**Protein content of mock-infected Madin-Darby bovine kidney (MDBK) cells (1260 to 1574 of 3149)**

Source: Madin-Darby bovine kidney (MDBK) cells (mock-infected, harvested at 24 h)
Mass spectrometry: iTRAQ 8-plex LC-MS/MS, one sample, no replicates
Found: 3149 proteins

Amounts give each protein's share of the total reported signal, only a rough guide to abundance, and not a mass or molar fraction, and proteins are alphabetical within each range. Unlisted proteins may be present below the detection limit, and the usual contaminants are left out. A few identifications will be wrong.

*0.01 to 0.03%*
{"symbol": "A6QQF5", "protein": "Quinone oxidoreductase-like protein 2"}
{"symbol": "ABCD3", "protein": "ABCD3 protein"}
{"symbol": "ABCF3", "protein": "ABCF3 protein"}
{"symbol": "ABR", "protein": "Active breakpoint cluster region-related protein"}
{"symbol": "ACP1", "protein": "ACP1 protein"}
{"symbol": "ADAM10", "protein": "Disintegrin and metalloproteinase domain-containing protein 10"}
{"symbol": "ADPGK", "protein": "ADP-dependent glucokinase"}
{"symbol": "AHSA1", "protein": "AHA1, activator of heat shock 90kDa protein ATPase homolog 1 (Yeast)"}
{"symbol": "AIP", "protein": "Peptidylprolyl isomerase"}
{"symbol": "AK4", "protein": "Adenylate kinase 4, mitochondrial"}
{"symbol": "ALDH16A1", "protein": "Aldehyde dehydrogenase family 16 member A1"}
{"symbol": "AP2A2", "protein": "AP-2 complex subunit alpha-2"}
{"symbol": "AP3D1", "protein": "AP-3 complex subunit delta-1"}
{"symbol": "APEH", "protein": "Acylamino-acid-releasing enzyme"}
{"symbol": "ARFGEF1", "protein": "Brefeldin A-inhibited guanine nucleotide-exchange protein 1"}
{"symbol": "ARFIP1", "protein": "ARFIP1 protein"}
{"symbol": "ARPC3", "protein": "Actin-related protein 2/3 complex subunit 3"}
{"symbol": "ATP13A1", "protein": "Cation-transporting ATPase"}
{"symbol": "ATXN2", "protein": "Ataxin 2"}
{"symbol": "B3GAT3", "protein": "Galactosylgalactosylxylosylprotein 3-beta-glucuronosyltransferase"}
{"symbol": "BAG2", "protein": "BAG family molecular chaperone regulator 2"}
{"symbol": "BAZ1B", "protein": "Bromodomain adjacent to zinc finger domain 1B"}
{"symbol": "BCAR1", "protein": "BCAR1 protein"}
{"symbol": "BCCIP", "protein": "BRCA2 and CDKN1A-interacting protein"}
{"symbol": "BID", "protein": "BH3 interacting domain death agonist"}
{"symbol": "BIRC6", "protein": "Baculoviral IAP repeat containing 6"}
{"symbol": "BRD4", "protein": "Bromodomain containing 4"}
{"symbol": "BTF3L4", "protein": "Transcription factor BTF3"}
{"symbol": "BUB3", "protein": "Mitotic checkpoint protein BUB3"}
{"symbol": "CARNMT1", "protein": "Carnosine N-methyltransferase 1"}
{"symbol": "CBX5", "protein": "Chromobox 5"}
{"symbol": "CC2D1A", "protein": "CC2D1A protein"}
{"symbol": "CCDC86", "protein": "Coiled-coil domain-containing protein 86"}
{"symbol": "CD3EAP", "protein": "CD3e molecule associated protein"}
{"symbol": "CD44", "protein": "CD44 antigen"}
{"symbol": "CDC37", "protein": "Hsp90 co-chaperone Cdc37"}
{"symbol": "CDC42BPB", "protein": "CDC42 binding protein kinase beta"}
{"symbol": "CDK11B", "protein": "Uncharacterized protein"}
{"symbol": "CDK2", "protein": "Cyclin-dependent kinase 2"}
{"symbol": "CDV3", "protein": "Uncharacterized protein"}
{"symbol": "CEP170", "protein": "Centrosomal protein 170"}
{"symbol": "CERS2", "protein": "Ceramide synthase 2"}
{"symbol": "CFL2", "protein": "Cofilin-2"}
{"symbol": "CHAF1B", "protein": "Chromatin assembly factor 1 subunit B"}
{"symbol": "CHMP2B", "protein": "Charged multivesicular body protein 2b"}
{"symbol": "CHMP4A", "protein": "Charged multivesicular body protein 4a"}
{"symbol": "CISD2", "protein": "CDGSH iron-sulfur domain-containing protein 2"}
{"symbol": "CLIP2", "protein": "CAP-Gly domain containing linker protein 2"}
{"symbol": "COPE", "protein": "Coatomer subunit epsilon"}
{"symbol": "COPS5", "protein": "COP9 signalosome subunit 5"}
{"symbol": "COX7A2L", "protein": "Cytochrome c oxidase subunit 7A2-like, mitochondrial"}
{"symbol": "CPNE1", "protein": "Copine-1"}
{"symbol": "CWC15", "protein": "Spliceosome-associated protein CWC15 homolog"}
{"symbol": "CYB5A", "protein": "Cytochrome b5"}
{"symbol": "CYC1", "protein": "Cytochrome c1, heme protein, mitochondrial"}
{"symbol": "CYP20A1", "protein": "Cytochrome P450 20A1"}
{"symbol": "CYP51A1", "protein": "Lanosterol 14-alpha demethylase"}
{"symbol": "DAP", "protein": "Death-associated protein 1"}
{"symbol": "DDX10", "protein": "RNA helicase"}
{"symbol": "DDX47", "protein": "Probable ATP-dependent RNA helicase DDX47"}
{"symbol": "DDX56", "protein": "Probable ATP-dependent RNA helicase DDX56"}
{"symbol": "DDX6", "protein": "DEAD-box helicase 6"}
{"symbol": "DHFR", "protein": "Dihydrofolate reductase"}
{"symbol": "DIABLO", "protein": "Diablo IAP-binding mitochondrial protein"}
{"symbol": "DKC1", "protein": "DKC1 protein"}
{"symbol": "DNAJB1", "protein": "DnaJ homolog subfamily B member 1"}
{"symbol": "DNAJC11", "protein": "DnaJ homolog subfamily C member 11"}
{"symbol": "DPP9", "protein": "Dipeptidyl peptidase 9"}
{"symbol": "DSG2", "protein": "Desmoglein 2"}
{"symbol": "DSTN", "protein": "Destrin"}
{"symbol": "DTYMK", "protein": "DTYMK protein"}
{"symbol": "EBNA1BP2", "protein": "EBNA1 binding protein 2"}
{"symbol": "EHD3", "protein": "EH domain containing 3"}
{"symbol": "EIF2AK2", "protein": "Eukaryotic translation initiation factor 2-alpha kinase 2"}
{"symbol": "EIF2B1", "protein": "Translation initiation factor eIF2B subunit alpha"}
{"symbol": "EIF5", "protein": "Eukaryotic translation initiation factor 5"}
{"symbol": "EMG1", "protein": "Uncharacterized protein"}
{"symbol": "ENSA", "protein": "Alpha-endosulfine"}
{"symbol": "ERLIN2", "protein": "Erlin-2"}
{"symbol": "EWSR1", "protein": "EWS RNA binding protein 1"}
{"symbol": "EXOSC10", "protein": "Exosome component 10"}
{"symbol": "FADD", "protein": "FAS-associated death domain protein"}
{"symbol": "FAH", "protein": "Fumarylacetoacetase"}
{"symbol": "FAM207A", "protein": "Chromosome 21 open reading frame 70 ortholog"}
{"symbol": "FAM98B", "protein": "Family with sequence similarity 98 member B"}
{"symbol": "FARSA", "protein": "FARSA protein"}
{"symbol": "G3N1N7", "protein": "Uncharacterized protein"}
{"symbol": "G3X771", "protein": "Uncharacterized protein"}
{"symbol": "GABARAPL2", "protein": "Gamma-aminobutyric acid receptor-associated protein-like 2"}
{"symbol": "GALE", "protein": "UDP-glucose 4-epimerase"}
{"symbol": "GAPVD1", "protein": "GTPase-activating protein and VPS9 domain-containing protein 1"}
{"symbol": "GEMIN5", "protein": "Gem nuclear organelle associated protein 5"}
{"symbol": "GET3", "protein": "ATPase GET3"}
{"symbol": "GMFB", "protein": "Glia maturation factor beta"}
{"symbol": "GNPDA1", "protein": "Glucosamine-6-phosphate isomerase"}
{"symbol": "GOLGA2", "protein": "Golgin subfamily A member 2"}
{"symbol": "GOLGA5", "protein": "GOLGA5 protein"}
{"symbol": "GOLGB1", "protein": "Golgin B1"}
{"symbol": "GOLIM4", "protein": "Golgi integral membrane protein 4"}
{"symbol": "GOLM1", "protein": "Golgi membrane protein 1"}
{"symbol": "GRB2", "protein": "Growth factor receptor-bound protein 2"}
{"symbol": "GSR", "protein": "Glutathione-disulfide reductase"}
{"symbol": "GTF2B", "protein": "Transcription initiation factor IIB"}
{"symbol": "HACD3", "protein": "Very-long-chain (3R)-3-hydroxyacyl-CoA dehydratase 3"}
{"symbol": "HADH", "protein": "Hydroxyacyl-CoA dehydrogenase"}
{"symbol": "HDGF2", "protein": "HDGF2 protein"}
{"symbol": "HEATR3", "protein": "HEAT repeat containing 3"}
{"symbol": "HERC6", "protein": "HECT and RLD domain containing E3 ubiquitin protein ligase family member 6"}
{"symbol": "HINT2", "protein": "Adenosine 5'-monophosphoramidase HINT2"}
{"symbol": "HM13", "protein": "Histocompatibility minor 13"}
{"symbol": "HMGA1", "protein": "High mobility group AT-hook 1"}
{"symbol": "HMGB3", "protein": "HMGB3 transcript variant 1/2"}
{"symbol": "HNRNPDL", "protein": "Heterogeneous nuclear ribonucleoprotein D like"}
{"symbol": "IARS2", "protein": "Isoleucyl-tRNA synthetase 2, mitochondrial"}
{"symbol": "IDI1", "protein": "Isopentenyl-diphosphate Delta-isomerase 1"}
{"symbol": "IGF2BP2", "protein": "Insulin like growth factor 2 mRNA binding protein 2"}
{"symbol": "IQGAP2", "protein": "IQ motif containing GTPase activating protein 2"}
{"symbol": "IST1", "protein": "IST1 homolog"}
{"symbol": "ITGA1", "protein": "Integrin subunit alpha 1"}
{"symbol": "ITSN1", "protein": "Intersectin 1"}
{"symbol": "IVD", "protein": "Isovaleryl-CoA dehydrogenase, mitochondrial"}
{"symbol": "JUN", "protein": "Transcription factor Jun"}
{"symbol": "KIAA0930", "protein": "KIAA0930"}
{"symbol": "KIF1B", "protein": "Kinesin family member 1B"}
{"symbol": "KLC2", "protein": "Kinesin light chain 2"}
{"symbol": "LGALS3BP", "protein": "Galectin-3-binding protein"}
{"symbol": "LIG3", "protein": "DNA ligase"}
{"symbol": "LOC523458", "protein": "Core Histone H2A/H2B/H3 domain-containing protein"}
{"symbol": "LOC524236", "protein": "Histone H2A"}
{"symbol": "LOC618733", "protein": "Transporter 2, ATP-binding cassette, sub-family B"}
{"symbol": "LOC784070", "protein": "LOC784070 protein"}
{"symbol": "LRRC40", "protein": "Leucine rich repeat containing 40"}
{"symbol": "LRRC47", "protein": "LRRC47 protein"}
{"symbol": "LSM14A", "protein": "Protein LSM14 homolog A"}
{"symbol": "LSS", "protein": "Terpene cyclase/mutase family member"}
{"symbol": "MAGOHB", "protein": "Protein mago nashi homolog 2"}
{"symbol": "MAP2K3", "protein": "MAP2K3 protein"}
{"symbol": "MAPK1", "protein": "Mitogen-activated protein kinase 1"}
{"symbol": "MBD3", "protein": "MBD3 protein"}
{"symbol": "MESD", "protein": "LRP chaperone MESD"}
{"symbol": "MGC152360", "protein": "Dolichyl-diphosphooligosaccharide--protein glycosyltransferase subunit 1"}
{"symbol": "MIA3", "protein": "Transport and Golgi organization protein 1 homolog"}
{"symbol": "MICALL2", "protein": "MICALL2 protein"}
{"symbol": "MIPEP", "protein": "Mitochondrial intermediate peptidase"}
{"symbol": "MIX23", "protein": "Protein MIX23"}
{"symbol": "MRE11", "protein": "MRE11 homolog, double strand break repair nuclease"}
{"symbol": "MRPL19", "protein": "39S ribosomal protein L19, mitochondrial"}
{"symbol": "MRPL21", "protein": "39S ribosomal protein L21, mitochondrial"}
{"symbol": "MRPL3", "protein": "Large ribosomal subunit protein uL3m"}
{"symbol": "MRPL38", "protein": "Large ribosomal subunit protein mL38"}
{"symbol": "MRPL9", "protein": "Large ribosomal subunit protein bL9m"}
{"symbol": "MRPS23", "protein": "28S ribosomal protein S23, mitochondrial"}
{"symbol": "MRPS6", "protein": "Small ribosomal subunit protein bS6m"}
{"symbol": "MSRA", "protein": "Mitochondrial peptide methionine sulfoxide reductase"}
{"symbol": "MYEF2", "protein": "MYEF2 protein"}
{"symbol": "NCSTN", "protein": "Nicastrin"}
{"symbol": "NDUFA7", "protein": "NADH dehydrogenase [ubiquinone] 1 alpha subcomplex subunit 7"}
{"symbol": "NDUFA8", "protein": "NADH dehydrogenase [ubiquinone] 1 alpha subcomplex subunit 8"}
{"symbol": "NDUFA9", "protein": "NADH dehydrogenase [ubiquinone] 1 alpha subcomplex subunit 9, mitochondrial"}
{"symbol": "NDUFB10", "protein": "NADH dehydrogenase [ubiquinone] 1 beta subcomplex subunit 10"}
{"symbol": "NELFB", "protein": "Negative elongation factor complex member B"}
{"symbol": "NFKB1", "protein": "NFKB1 protein"}
{"symbol": "NHLRC2", "protein": "NHL repeat-containing protein 2"}
{"symbol": "NMT1", "protein": "Glycylpeptide N-tetradecanoyltransferase 1"}
{"symbol": "NOP58", "protein": "NOP58 protein"}
{"symbol": "NUCKS1", "protein": "Nuclear ubiquitous casein and cyclin-dependent kinase substrate 1"}
{"symbol": "NUDCD1", "protein": "NudC domain containing 1"}
{"symbol": "NUP58", "protein": "NUPL1 protein"}
{"symbol": "OSBPL3", "protein": "Oxysterol-binding protein"}
{"symbol": "OSTF1", "protein": "Osteoclast-stimulating factor 1"}
{"symbol": "OTUB1", "protein": "Ubiquitin thioesterase"}
{"symbol": "OXCT1", "protein": "Succinyl-CoA:3-ketoacid-coenzyme A transferase"}
{"symbol": "p97bcnt2", "protein": "Bucentaur-2"}
{"symbol": "PAPSS1", "protein": "3'-phosphoadenosine 5'-phosphosulfate synthase 1"}
{"symbol": "PARP10", "protein": "Poly [ADP-ribose] polymerase"}
{"symbol": "PARP14", "protein": "Poly [ADP-ribose] polymerase"}
{"symbol": "PCMT1", "protein": "Protein-L-isoaspartate O-methyltransferase"}
{"symbol": "PDCD11", "protein": "Protein RRP5 homolog"}
{"symbol": "PDCD6", "protein": "PDCD6 protein"}
{"symbol": "PELP1", "protein": "Proline, glutamate and leucine rich protein 1"}
{"symbol": "PEPD", "protein": "Peptidase D"}
{"symbol": "PFDN2", "protein": "Prefoldin subunit 2"}
{"symbol": "PFDN5", "protein": "Prefoldin subunit 5"}
{"symbol": "PGRMC2", "protein": "PGRMC2 protein"}
{"symbol": "PITRM1", "protein": "Pitrilysin metallopeptidase 1"}
{"symbol": "PLD3", "protein": "5'-3' exonuclease PLD3"}
{"symbol": "PLGRKT", "protein": "Chromosome 9 open reading frame 46 ortholog"}
{"symbol": "PLS1", "protein": "Plastin-1"}
{"symbol": "PMM2", "protein": "Phosphomannomutase 2"}
{"symbol": "PMPCB", "protein": "Mitochondrial-processing peptidase subunit beta"}
{"symbol": "POLDIP3", "protein": "DNA polymerase delta interacting protein 3"}
{"symbol": "POLR1A", "protein": "DNA-directed RNA polymerase subunit"}
{"symbol": "POLR1E", "protein": "Polymerase (RNA) I polypeptide E, 53kDa"}
{"symbol": "POLR2C", "protein": "DNA-directed RNA polymerase II subunit RPB3"}
{"symbol": "POR", "protein": "NADPH--cytochrome P450 reductase"}
{"symbol": "PPAN", "protein": "Uncharacterized protein"}
{"symbol": "PPP1CC", "protein": "Serine/threonine-protein phosphatase PP1-gamma catalytic subunit"}
{"symbol": "PPP6R3", "protein": "Protein phosphatase 6 regulatory subunit 3"}
{"symbol": "PRKDC", "protein": "Protein kinase, DNA-activated, catalytic polypeptide"}
{"symbol": "PRORSD1", "protein": "Prolyl-tRNA synthetase associated domain-containing protein 1"}
{"symbol": "PSMB5", "protein": "Proteasome subunit beta type-5"}
{"symbol": "PSMB8", "protein": "Proteasome subunit beta type-8"}
{"symbol": "PSMD12", "protein": "26S proteasome non-ATPase regulatory subunit 12"}
{"symbol": "PSMD9", "protein": "26S proteasome non-ATPase regulatory subunit 9"}
{"symbol": "PSMG2", "protein": "Proteasome assembly chaperone 2"}
{"symbol": "PSMG3", "protein": "Proteasome assembly chaperone 3"}
{"symbol": "PTGR2", "protein": "Prostaglandin reductase 2"}
{"symbol": "PTK2", "protein": "Protein tyrosine kinase 2"}
{"symbol": "PTPA", "protein": "Serine/threonine-protein phosphatase 2A activator"}
{"symbol": "PWP1", "protein": "Periodic tryptophan protein 1 homolog"}
{"symbol": "PYCR1", "protein": "Pyrroline-5-carboxylate reductase 1, mitochondrial"}
{"symbol": "RAB5C", "protein": "Ras-related protein Rab-5C"}
{"symbol": "RAD21", "protein": "Double-strand-break repair protein rad21 homolog"}
{"symbol": "RAP1B", "protein": "Ras-related protein Rap-1b"}
{"symbol": "RASAL1", "protein": "RAS protein activator like 1"}
{"symbol": "RBFOX2", "protein": "RNA binding protein fox-1 homolog"}
{"symbol": "RBM22", "protein": "Pre-mRNA-splicing factor RBM22"}
{"symbol": "RBM26", "protein": "RNA binding motif protein 26"}
{"symbol": "RBM6", "protein": "RNA binding motif protein 6"}
{"symbol": "RBM8A", "protein": "RNA-binding protein 8A"}
{"symbol": "RBPMS", "protein": "RNA binding protein with multiple splicing"}
{"symbol": "RENBP", "protein": "N-acylglucosamine 2-epimerase"}
{"symbol": "RHOA", "protein": "Transforming protein RhoA"}
{"symbol": "RHOG", "protein": "Ras homolog family member G"}
{"symbol": "RIPOR3", "protein": "RIPOR family member 3"}
{"symbol": "RPAP3", "protein": "RNA polymerase II associated protein 3"}
{"symbol": "RPIA", "protein": "Ribose-5-phosphate isomerase"}
{"symbol": "RPS15", "protein": "Small ribosomal subunit protein uS19"}
{"symbol": "RPS5", "protein": "Small ribosomal subunit protein uS7"}
{"symbol": "RRP1", "protein": "Ribosomal RNA processing 1"}
{"symbol": "RRP9", "protein": "RRP9 protein"}
{"symbol": "RTCA", "protein": "RNA 3'-terminal phosphate cyclase"}
{"symbol": "RTF1", "protein": "RTF1 homolog, Paf1/RNA polymerase II complex component"}
{"symbol": "S100A13", "protein": "Protein S100-A13"}
{"symbol": "SAFB2", "protein": "Scaffold attachment factor B2"}
{"symbol": "SAMHD1", "protein": "Deoxynucleoside triphosphate triphosphohydrolase SAMHD1"}
{"symbol": "SDAD1", "protein": "Protein SDA1 homolog"}
{"symbol": "SEC13", "protein": "Protein SEC13 homolog"}
{"symbol": "SEC63", "protein": "SEC63 homolog, protein translocation regulator"}
{"symbol": "SF1", "protein": "Splicing factor 1"}
{"symbol": "SH3GLB2", "protein": "Endophilin-B2"}
{"symbol": "SHMT1", "protein": "Serine hydroxymethyltransferase"}
{"symbol": "SKP1", "protein": "S-phase kinase-associated protein 1"}
{"symbol": "SLC12A4", "protein": "Solute carrier family 12 member 4"}
{"symbol": "SLC16A1", "protein": "Monocarboxylate transporter 1"}
{"symbol": "SLC25A4", "protein": "ADP/ATP translocase 1"}
{"symbol": "SMARCA4", "protein": "SWI/SNF-related matrix-associated actin-dependent regulator of chromatin subfamily A member 4"}
{"symbol": "SMARCC1", "protein": "SWI/SNF related, matrix associated, actin dependent regulator of chromatin subfamily c member 1"}
{"symbol": "SMU1", "protein": "WD40 repeat-containing protein SMU1"}
{"symbol": "SNAP29", "protein": "Synaptosomal-associated protein 29"}
{"symbol": "SNRPB2", "protein": "Small nuclear ribonucleoprotein polypeptide B2"}
{"symbol": "SNRPD1", "protein": "Small nuclear ribonucleoprotein Sm D1"}
{"symbol": "SNX27", "protein": "Sorting nexin-27"}
{"symbol": "SNX3", "protein": "Sorting nexin-3"}
{"symbol": "SPAG9", "protein": "Sperm associated antigen 9"}
{"symbol": "SPCS3", "protein": "Signal peptidase complex subunit 3"}
{"symbol": "SPTLC1", "protein": "Serine palmitoyltransferase 1"}
{"symbol": "SQLE", "protein": "Squalene epoxidase"}
{"symbol": "SRSF11", "protein": "Serine and arginine rich splicing factor 11"}
{"symbol": "SRSF9", "protein": "SFRS9 protein"}
{"symbol": "STIM1", "protein": "Stromal interaction molecule 1"}
{"symbol": "STX12", "protein": "STX12 protein"}
{"symbol": "SUB1", "protein": "SUB1 homolog, transcriptional regulator"}
{"symbol": "SULT1A1", "protein": "Sulfotransferase 1A1"}
{"symbol": "TAGLN", "protein": "Transgelin"}
{"symbol": "TAPBP", "protein": "TAP binding protein"}
{"symbol": "TBC1D15", "protein": "TBC1 domain family member 15"}
{"symbol": "TBCE", "protein": "Tubulin-specific chaperone E"}
{"symbol": "THOC3", "protein": "THO complex subunit 3"}
{"symbol": "THYN1", "protein": "Thymocyte nuclear protein 1"}
{"symbol": "TIPRL", "protein": "TIP41, TOR signaling pathway regulator-like (S. cerevisiae)"}
{"symbol": "TM9SF4", "protein": "Transmembrane 9 superfamily member 4"}
{"symbol": "TMED10", "protein": "Transmembrane emp24 domain-containing protein 10"}
{"symbol": "TMEM109", "protein": "Transmembrane protein 109"}
{"symbol": "TMEM263", "protein": "Transmembrane protein 263"}
{"symbol": "TMOD3", "protein": "Tropomodulin 3 (Ubiquitous)"}
{"symbol": "TNKS1BP1", "protein": "Tankyrase 1 binding protein 1"}
{"symbol": "TNPO3", "protein": "TNPO3 protein"}
{"symbol": "TRIM16", "protein": "Tripartite motif containing 16"}
{"symbol": "TSN", "protein": "Translin"}
{"symbol": "TSR1", "protein": "TSR1, ribosome maturation factor"}
{"symbol": "TSTA3", "protein": "Tissue specific transplantation antigen P35B"}
{"symbol": "TUBG1", "protein": "Tubulin gamma-1 chain"}
{"symbol": "TXLNA", "protein": "Taxilin alpha"}
{"symbol": "TXNDC9", "protein": "Thioredoxin domain-containing protein 9"}
{"symbol": "UACA", "protein": "Uveal autoantigen with coiled-coil domains and ankyrin repeats protein"}
{"symbol": "UBAP2", "protein": "Ubiquitin associated protein 2"}
{"symbol": "UBE2I", "protein": "SUMO-conjugating enzyme UBC9"}
{"symbol": "UBE2V2", "protein": "Ubiquitin-conjugating enzyme E2 variant 2"}
{"symbol": "UFM1", "protein": "Ubiquitin-fold modifier 1"}
{"symbol": "UHRF1", "protein": "E3 ubiquitin-protein ligase UHRF1"}
{"symbol": "URB1", "protein": "Nucleolar pre-ribosomal-associated protein 1"}
{"symbol": "USP24", "protein": "Ubiquitin specific peptidase 24"}
{"symbol": "USP47", "protein": "Ubiquitin specific peptidase 47"}
{"symbol": "USP8", "protein": "Ubiquitin specific peptidase 8"}
{"symbol": "UTP4", "protein": "UTP4, small subunit processome component"}
{"symbol": "VDAC5P", "protein": "VDAC5P protein"}
{"symbol": "VGF", "protein": "Neurosecretory protein VGF"}
{"symbol": "VPS26A", "protein": "Vacuolar protein sorting-associated protein 26A"}
{"symbol": "WAPL", "protein": "WAPL cohesin release factor"}
{"symbol": "WASF2", "protein": "Actin-binding protein WASF2"}
{"symbol": "WASHC5", "protein": "WASH complex subunit 5"}
{"symbol": "WBP11", "protein": "WW domain-binding protein 11"}
{"symbol": "WDR12", "protein": "Ribosome biogenesis protein WDR12"}
{"symbol": "WDR3", "protein": "WD repeat domain 3"}
{"symbol": "WDR36", "protein": "WD repeat domain 36"}
{"symbol": "WDR43", "protein": "WD repeat domain 43"}
{"symbol": "XRN2", "protein": "5'-3' exoribonuclease"}
{"symbol": "YES1", "protein": "Tyrosine-protein kinase"}
{"symbol": "YKT6", "protein": "Synaptobrevin homolog YKT6"}
{"symbol": "YTHDF3", "protein": "YTH N6-methyladenosine RNA binding protein 3"}
{"symbol": "YWHAH", "protein": "14-3-3 protein eta"}
{"symbol": "ZBTB8OS", "protein": "Protein archease"}
{"symbol": "ZC3HAV1", "protein": "Zinc finger CCCH-type containing, antiviral 1"}
{"symbol": "ZNF638", "protein": "Zinc finger protein 638"}